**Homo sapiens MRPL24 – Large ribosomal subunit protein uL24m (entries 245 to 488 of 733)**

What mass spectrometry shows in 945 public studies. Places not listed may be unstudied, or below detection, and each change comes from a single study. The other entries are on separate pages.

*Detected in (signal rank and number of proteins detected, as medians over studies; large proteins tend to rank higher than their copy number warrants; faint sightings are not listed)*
• THP-1 cells	rank 2300 of 5900 (13 studies, middle half 2100 to 2500)
• pericytes (Homo sapiens with Human immunodeficiency virus 1 with Severe acute respiratory syndrome coronavirus 2)	rank 2400 of 6500 (1 study)
• T-ALL cells	rank 2600 of 7500 (1 study)
• lung endothelial cells	rank 2800 of 8500 (1 study)
• prefrontal cortex	rank 2800 of 8500 (1 study)
• kidney tubulointerstitium	rank 2500 of 6800 (1 study)
• RC-K8 cells	rank 2700 of 7800 (1 study)
• jejunal enterocytes	rank 2400 of 6200 (1 study)
• mammary xenograft tumor (Homo sapiens with Mus musculus)	rank 2700 of 8100 (1 study)
• ERα-CALUX cells	rank 2100 of 4700 (1 study)
• glioblastoma stem cells	rank 1600 of 2900 (2 studies, 1300 to 2000)
• U2OS cells	rank 2200 of 5200 (18 studies, middle half 1800 to 2700)
• T2 cells	rank 2100 of 4700 (1 study)
• PNT1A cells	rank 2200 of 5300 (1 study)
• CD4+CCR6+ T cells	rank 2100 of 5000 (1 study)
• imBMEP-A cells	rank 1800 of 3500 (1 study)
• THP-1 macrophages	rank 2100 of 4900 (7 studies, 1700 to 2600)
• pelvis bone marrow	rank 2200 of 5500 (1 study)
• skeletal muscle fibers	rank 1500 of 2400 (2 studies, 1400 to 1600)
• Ishikawa cells	rank 2200 of 5400 (2 studies, 2000 to 2400)
• dermal fibroblasts	rank 2300 of 5800 (7 studies, 1700 to 3600)
• microglia	rank 2600 of 7200 (1 study)
• iPSC-derived cardioids	rank 2100 of 4600 (1 study)
• OKF6/TERT1 cells	rank 2000 of 4100 (1 study)
• bone marrow plasma cells	rank 2100 of 4900 (2 studies, 1700 to 2600)
• MEL202 R625G-DEG cells	rank 2700 of 7900 (1 study)
• colorectal adenoma	rank 2200 of 5200 (2 studies, 1800 to 2600)
• glioblastoma cells	rank 2400 of 6400 (5 studies, 1700 to 3700)
• breast tumor	rank 2100 of 4700 (4 studies, 1100 to 2900)
• CD8+ CAR-T cells	rank 2400 of 6400 (1 study)
• colon cancer cells	rank 2400 of 6100 (1 study)
• 143B cells	rank 2100 of 4500 (1 study)
• epidermal keratinocytes	rank 1800 of 3400 (2 studies, 1200 to 2400)
• tumor pericytes	rank 2300 of 5600 (1 study)
• trophectoderm stem cells	rank 1700 of 3000 (1 study)
• hematopoietic stem cells	rank 1800 of 3500 (1 study)
• 451Lu cells	rank 1900 of 4000 (1 study)
• craniopharyngioma	rank 2200 of 5300 (1 study)
• HFF-1 cells (Homo sapiens with Human betaherpesvirus 5)	rank 2200 of 5100 (1 study)
• MV4-11 cells	rank 2500 of 6300 (6 studies, 1700 to 4000)
• RD cells (Homo sapiens with Enterovirus A71)	rank 1600 of 2600 (1 study)
• SK-N-SH cells (Homo sapiens with Japanese encephalitis virus)	rank 1700 of 3200 (1 study)
• hepatocytes	rank 2200 of 5200 (1 study)
• pelvis	rank 2300 of 5400 (1 study)
• renal proximal tubular epithelial cells	rank 2700 of 7500 (1 study)
• kidney endothelial cells	rank 2900 of 8500 (1 study)
• kidney tubular epithelial cells	rank 3000 of 9200 (1 study)
• Ewing sarcoma xenograft tumors (Homo sapiens with Mus musculus)	rank 2300 of 5600 (1 study)
• skin organoid epidermis	rank 2600 of 7100 (1 study)
• urothelial cells (Homo sapiens with BK polyomavirus)	rank 2700 of 7500 (1 study)
• A375 cells	rank 2400 of 6000 (13 studies, middle half 2300 to 2500)
• brain endothelial cells	rank 2900 of 8500 (1 study)
• CD4+ CAR-T cells	rank 2200 of 5100 (1 study)
• T47D cells	rank 2200 of 4800 (7 studies, 1300 to 3600)
• HBLAK cells	rank 1500 of 2400 (1 study)
• iPSC-derived microglia	rank 2500 of 6500 (3 studies, 1800 to 3900)
• MDA-MB-231 cells	rank 2400 of 5600 (25 studies, middle half 1700 to 3000)
• AML cells	rank 2400 of 5800 (4 studies, 2300 to 2900)
• fibroblasts (Homo sapiens with human cytomegalovirus)	rank 2600 of 6600 (1 study)
• left ventricle	rank 2200 of 5000 (5 studies, 2000 to 2800)
• HFFF-TERT fibroblasts (Homo sapiens with human cytomegalovirus)	rank 2400 of 5800 (1 study)
• THP-1 cells (Homo sapiens with Semliki Forest virus)	rank 2200 of 4900 (1 study)
• DAOY cells	rank 2400 of 5900 (2 studies, 2200 to 2700)
• HEL cells	rank 2400 of 5500 (1 study)
• right atrium	rank 2300 of 5200 (2 studies, 2200 to 2400)
• pancreatic duct-like organoids	rank 2300 of 5200 (2 studies, 2200 to 2300)
• HFF-1 cells	rank 2300 of 5400 (3 studies, 2200 to 3300)
• intermediate monocytes	rank 2000 of 4100 (1 study)
• iPSC-derived midbrain dopaminergic neurons	rank 2600 of 6800 (2 studies, 1700 to 3600)
• SKOV3-IP1 cells	rank 2500 of 6300 (1 study)
• RERF-LC-KJ cells	rank 1800 of 3300 (1 study)
• cultured cancer cells	rank 2900 of 8300 (1 study)
• DU145 cells	rank 2500 of 6200 (2 studies, 970 to 4100)
• RKO cells	rank 2500 of 5900 (7 studies, 1400 to 3100)
• urothelial cells	rank 2800 of 7500 (1 study)
• fibroblasts (Homo sapiens with Human betaherpesvirus 5)	rank 2700 of 6900 (1 study)
• adrenal gland	rank 2700 of 6900 (2 studies, 2600 to 2800)
• HPAC cells	rank 2500 of 6100 (1 study)
• NCI-H2030 cells	rank 2400 of 5600 (2 studies, 2100 to 2700)
• renal proximal tubular epithelial cells (Homo sapiens with BK polyomavirus)	rank 2800 of 7500 (1 study)
• trophectoderm-like cells	rank 3000 of 8600 (1 study)
• SK-N-SH cells (Homo sapiens with West Nile virus)	rank 1800 of 3200 (1 study)
• TIG-3 cells	rank 2700 of 6700 (1 study)
• jejunal enteroids	rank 2700 of 6700 (1 study)
• NCH82 cells	rank 1700 of 2600 (1 study)
• thoracic aorta	rank 2700 of 6800 (1 study)
• AC16 cells	rank 2600 of 6500 (2 studies, 2100 to 3200)
• kidney	rank 2100 of 3900 (3 studies, 1400 to 2300)
• trophoblast stem cells	rank 2400 of 5200 (2 studies, 1900 to 2900)
• PC-3 cells	rank 2700 of 6900 (7 studies, 1800 to 4100)
• KGN cells	rank 2200 of 4600 (2 studies, 2100 to 2400)
• UM-UC-3 cells	rank 2100 of 4100 (2 studies, 1900 to 2300)
• interventricular septum	rank 2400 of 5400 (1 study)
• BJ-5ta cells	rank 2700 of 6400 (1 study)
• stem cell-derived cerebral organoids	rank 2500 of 5600 (1 study)
• colorectal tumor	rank 2600 of 6100 (3 studies, 2200 to 3100)
• OMM2.5 cells	rank 1900 of 3400 (1 study)
• PLB-985 cells	rank 2600 of 5900 (1 study)
• endothelial colony forming cells	rank 3000 of 8300 (1 study)
• HepaRG cells	rank 1600 of 2400 (1 study)
• cerebral organoids	rank 2700 of 6500 (6 studies, 2200 to 4600)
• BT-549 cells	rank 2600 of 5900 (4 studies, 2300 to 3600)
• brain microvascular endothelial cells	rank 2500 of 5300 (3 studies, 1900 to 2900)
• cultured breast cell line	rank 2800 of 6900 (1 study)
• LGG275 astrocytoma cells	rank 2500 of 5300 (1 study)
• ACH-3P cells	rank 1700 of 2600 (1 study)
• A549-ACE2 cells (Homo sapiens with Severe acute respiratory syndrome-related coronavirus)	rank 2600 of 5700 (1 study)
• SCC13 cells	rank 2200 of 4400 (1 study)
• Caco-2 cells (Homo sapiens with Severe acute respiratory syndrome coronavirus 2)	rank 2400 of 5100 (4 studies, 1700 to 3400)
• SUM159PT cells	rank 2500 of 5600 (5 studies, 1400 to 3400)
• MEG-01 cells	rank 2900 of 7300 (2 studies, 2600 to 3300)
• cardiac microtissue	rank 2000 of 3300 (1 study)
• OCI-AML3 cells	rank 2300 of 4300 (3 studies, 1900 to 2800)
• pluripotent stem cells	rank 2600 of 5600 (1 study)
• Huh7 cells (Homo sapiens with Severe acute respiratory syndrome coronavirus 2)	rank 2600 of 5900 (2 studies, 2000 to 3300)
• HCT-15 cells	rank 2700 of 5900 (2 studies, 2200 to 3100)
• N/TERT keratinocytes	rank 2400 of 4700 (1 study)
• epidermis of skin equivalent	rank 2100 of 3700 (1 study)
• A-498 cells	rank 3000 of 7400 (1 study)
• liver endothelial cells	rank 3200 of 8400 (1 study)
• HUVEC-CS cells	rank 2700 of 5900 (1 study)
• T cells	rank 2400 of 4800 (4 studies, 2100 to 2600)
• MCF7 and T47D cells	rank 3000 of 7400 (1 study)
• jejunal mucosa	rank 2800 of 6400 (1 study)
• left atrium	rank 2600 of 5300 (1 study)
• cardiac endothelial cells	rank 3200 of 8400 (1 study)
• ARPE-19 cells	rank 2900 of 6600 (2 studies, 2500 to 3200)
• brain	rank 2600 of 5500 (2 studies, 2500 to 2700)
• blood outgrowth endothelial cells	rank 3200 of 8300 (1 study)
• WPMY-1 cells	rank 2000 of 3100 (1 study)
• skull bone marrow	rank 2300 of 4300 (1 study)
• HepAD38 cells	rank 2400 of 4400 (1 study)
• urothelial tumor cells	rank 2200 of 3700 (1 study)
• OCI-Ly1 cells	rank 3200 of 7900 (1 study)
• D283 Med cells	rank 3500 of 9600 (1 study)
• diffuse intrinsic pontine glioma cells	rank 2100 of 3300 (1 study)
• olfactory neuroepithelial cells	rank 1900 of 2900 (1 study)
• colorectal cancer organoids	rank 2900 of 6300 (2 studies, 2400 to 3300)
• A549-ACE2 cells (Homo sapiens with Severe acute respiratory syndrome coronavirus 2)	rank 2700 of 5700 (3 studies, 2300 to 3200)
• amniotic fluid cells	rank 1900 of 2700 (1 study)
• JeKo-1 cells	rank 2700 of 5500 (1 study)
• ovarian tumor	rank 3100 of 7300 (3 studies, 2800 to 3100)
• LM3 cells	rank 2600 of 5300 (1 study)
• metastatic pancreatic ductal adenocarcinoma tumor	rank 3000 of 7000 (1 study)
• Hs 766T cells	rank 1900 of 2700 (1 study)
• liver spheroids	rank 2800 of 5900 (1 study)
• U1 cells (Homo sapiens with Human immunodeficiency virus 1)	rank 2900 of 6400 (1 study)
• SCC61 cells	rank 2100 of 3300 (1 study)
• MRC-5 cells (Homo sapiens with Simian adenovirus Y25 with Severe acute respiratory syndrome coronavirus 2)	rank 2800 of 5900 (1 study)
• bronchial epithelial cells	rank 2500 of 4600 (2 studies, 1700 to 3200)
• JSQ-3 cells	rank 2100 of 3300 (1 study)
• QH cells	rank 2200 of 3500 (1 study)
• A549-ACE2 cells	rank 2700 of 5700 (3 studies, 2100 to 3200)
• colon	rank 2400 of 4300 (3 studies, 1900 to 3100)
• DLD-1 cells	rank 2700 of 5600 (6 studies, 1700 to 3200)
• hippocampus	rank 2700 of 5300 (1 study)
• liver	rank 2600 of 5100 (9 studies, middle half 1900 to 3400)
• olfactory bulb	rank 2100 of 3300 (1 study)
• Caki-1 cells	rank 2100 of 3400 (1 study)
• urothelial tumoroids	rank 2300 of 3800 (1 study)
• SD-1 cells	rank 2800 of 5700 (1 study)
• ovarian carcinoma	rank 2400 of 4400 (1 study)
• iPSC-derived neural cells	rank 3400 of 8300 (1 study)
• SK-N-SH cells (Homo sapiens with Severe acute respiratory syndrome coronavirus 2)	rank 2500 of 4600 (1 study)
• EGI-1 cells	rank 2800 of 5800 (1 study)
• keratinocytes	rank 2400 of 4200 (5 studies, 1900 to 2700)
• dermal lymphatic endothelial cells	rank 2500 of 4600 (1 study)
• patient-derived glioblastoma cells	rank 2400 of 4100 (1 study)
• HFFF-TERT fibroblasts (Homo sapiens with Human betaherpesvirus 5)	rank 3100 of 7000 (2 studies, 3000 to 3200)
• GAMG cells	rank 3100 of 7000 (2 studies, 3000 to 3300)
• iPSC-derived cortical neurons	rank 2800 of 5500 (2 studies, 2500 to 3000)
• NBL-S cells	rank 2300 of 3900 (1 study)
• peripheral blood AML blasts	rank 2800 of 5500 (1 study)
• ME-1 cells	rank 2900 of 5800 (1 study)
• skin fibroblasts	rank 2500 of 4500 (5 studies, 1800 to 2800)
• HFFF-TERT fibroblasts	rank 3100 of 6900 (2 studies, 2900 to 3400)
• MelJuSo cells	rank 2700 of 5000 (2 studies, 2000 to 3400)
• bone marrow mesenchymal stromal cells	rank 2600 of 4800 (2 studies, 1900 to 3300)
• iPS cells	rank 2500 of 4300 (3 studies, 2300 to 2500)
• AsPC-1 cells	rank 2800 of 5300 (2 studies, 2400 to 3100)
• cytotrophoblast progenitor cells	rank 2000 of 2900 (1 study)
• lung tumor	rank 3100 of 6800 (2 studies, 2300 to 3900)
• LS1034 cells	rank 3400 of 7900 (1 study)
• GP2d cells	rank 3100 of 6700 (1 study)
• hepatic progenitor cells	rank 2200 of 3400 (1 study)
• medulloblastoma	rank 3300 of 7700 (2 studies, 3100 to 3500)
• intestinal organoid monolayers (Homo sapiens with microbial community)	rank 3000 of 6300 (1 study)
• HFFF-TERT fibroblasts (Homo sapiens with Vaccinia virus)	rank 3200 of 6900 (2 studies, 3000 to 3400)
• EOL-1 cells	rank 2900 of 5900 (1 study)
• OCI-AML5 cells	rank 2900 of 5900 (1 study)
• SIG-M5 cells	rank 2900 of 5800 (1 study)
• double-positive cells	rank 2900 of 5800 (1 study)
• peripheral blood leukemia cells	rank 2900 of 5600 (3 studies, 2700 to 3100)
• pancreas	rank 3000 of 6200 (3 studies, 3000 to 3400)
• CHME3 cells	rank 2400 of 3800 (1 study)
• SW48 cells	rank 2300 of 3400 (1 study)
• OE33 cells	rank 2600 of 4600 (2 studies, 2200 to 3000)
• placenta barrier model	rank 3300 of 7000 (1 study)
• hepatocyte-like cells	rank 2200 of 3300 (1 study)
• H9 embryonic stem cells	rank 2600 of 4600 (1 study)
• IMR-32 cells	rank 2200 of 3200 (1 study)
• OCI-AML2 cells	rank 2800 of 5200 (2 studies, 2300 to 3400)
• mature monocyte-derived dendritic cells (Homo sapiens with human herpesvirus 1)	rank 2400 of 3800 (1 study)
• pancreatic islets	rank 3000 of 5800 (2 studies, 2700 to 3300)
• SQ20B cells	rank 2200 of 3200 (1 study)
• SET-2 cells	rank 3000 of 5900 (1 study)
• HMEC-1 cells	rank 2300 of 3300 (1 study)
• medulloblastoma tumor	rank 3600 of 8300 (1 study)
• SK-MEL-239 cells	rank 2700 of 4700 (1 study)
• HFFF2 cells	rank 3200 of 6700 (1 study)
• neurons	rank 3000 of 5800 (1 study)
• SW1990 cells	rank 3300 of 7000 (1 study)
• primary hepatocytes	rank 2900 of 5400 (2 studies, 2800 to 3000)
• anterior lens capsule	rank 2900 of 5500 (1 study)
• LX-2 cells	rank 3400 of 7300 (2 studies, 2400 to 4400)
• MOLT-4 cells	rank 3000 of 5600 (2 studies, 2900 to 3100)
• Caki-2 cells	rank 2300 of 3300 (1 study)
• MDA-MB-468 cells	rank 3100 of 6200 (4 studies, 2400 to 3500)
• kidney tubules	rank 2800 of 5000 (1 study)
• MRC-5 cells	rank 3100 of 5900 (1 study)
• exocrine pancreas	rank 3100 of 5800 (2 studies, 2100 to 4000)
• C-28/I2 cells	rank 2500 of 3800 (1 study)
• Panc 10.05 cells	rank 3000 of 5500 (1 study)
• iPSC-derived myoblasts	rank 3000 of 5700 (1 study)
• U251 cells	rank 3300 of 6600 (2 studies, 3200 to 3300)
• skull	rank 2900 of 5100 (1 study)
• MOLT-16 cells	rank 2300 of 3400 (1 study)
• 293T cells	rank 3500 of 7600 (1 study)
• NB4 cells	rank 2800 of 4900 (2 studies, 2300 to 3400)
• SK-BR-3 cells	rank 3000 of 5600 (3 studies, 1900 to 3300)
• RCC4 cells	rank 3200 of 6300 (1 study)
• kidney organoids	rank 2600 of 4200 (1 study)
• intracellular in epithelial cells (Pseudomonas aeruginosa with Homo sapiens)	rank 2600 of 4200 (1 study)
• SKM-1 cells	rank 3200 of 6000 (1 study)
• 293T cells (Homo sapiens with Severe acute respiratory syndrome coronavirus 2)	rank 3600 of 7600 (1 study)
• memory T cells	rank 3000 of 5500 (1 study)
• vertebra	rank 3100 of 5700 (1 study)
• CD34+ bone marrow cells	rank 2600 of 4100 (1 study)
• peripheral blood mononuclear cells	rank 3200 of 5900 (3 studies, 2800 to 3900)
• granulosa cells	rank 2800 of 4600 (2 studies, 2200 to 3300)
• KG-1 cells	rank 3200 of 6000 (1 study)
• Jurkat cells	rank 3500 of 7100 (10 studies, middle half 2600 to 4000)
• adipocytes	rank 2500 of 3700 (2 studies, 2100 to 2900)
• WaGa cells (Homo sapiens with Merkel cell polyomavirus)	rank 2700 of 4200 (1 study)